== RNA-binding protein, putative (Tb927.9.12360) in Trypanosoma brucei ==

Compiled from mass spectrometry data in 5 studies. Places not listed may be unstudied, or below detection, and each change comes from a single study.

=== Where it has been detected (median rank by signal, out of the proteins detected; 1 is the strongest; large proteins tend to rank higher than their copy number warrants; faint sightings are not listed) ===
• cultured cells | no. 1300 of 3700 (3 studies, 920 to 1500)
• bloodstream form | no. 1600 of 3900 (1 study)

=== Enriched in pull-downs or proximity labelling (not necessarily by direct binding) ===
• streptavidin pull-downs of biotinylated proteins from Trypanosoma brucei bloodstream-form cells | PABP1-TurboID pull-down vs untagged wild-type control | quantified only in PABP1 bait (n=3)